Putative aldo-keto reductase 4 (LOC100191240) in Zea mays

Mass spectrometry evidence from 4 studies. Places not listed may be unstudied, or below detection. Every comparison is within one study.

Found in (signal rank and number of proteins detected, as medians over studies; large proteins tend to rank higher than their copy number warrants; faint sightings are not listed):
* root: #780 of 2200 (3 studies, 650 to 840)
* leaf: #870 of 1600 (2 studies, 850 to 890)

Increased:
* leaves of popcorn maize seedlings of the osmotic-tolerant inbred line 1824-2 | PEG osmotic stress vs control in tolerant line | 2.5-fold (n=3)